# NADH dehydrogenase [ubiquinone] 1 alpha subcomplex subunit 8 (NDUFA8), Felis catus

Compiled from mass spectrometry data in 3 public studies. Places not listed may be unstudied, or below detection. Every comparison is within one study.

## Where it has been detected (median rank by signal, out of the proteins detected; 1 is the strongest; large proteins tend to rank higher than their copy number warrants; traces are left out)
  oocytes | no. 870 of 3200 (1 study)
  renal medulla | no. 1000 of 2400 (1 study)
  skeletal muscle | no. 1200 of 2100 (1 study)
  renal cortex | no. 1500 of 2600 (1 study)